Title: PRA1 family protein (PRAF2), Callithrix jacchus [U3B761]

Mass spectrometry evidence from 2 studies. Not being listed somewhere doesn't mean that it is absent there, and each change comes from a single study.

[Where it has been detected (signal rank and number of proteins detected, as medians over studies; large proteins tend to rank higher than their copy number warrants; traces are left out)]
• testis [rank 830 of 2500 (1 study)]
• testicular peritubular cells [rank 1000 of 2200 (1 study)]

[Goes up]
• immortalized marmoset testicular peritubular cells (iMKTPC) in culture | bleomycin (25 µg/ml, 24 h, analysed after 10 days) vs DMSO vehicle | 1.5x (n=4)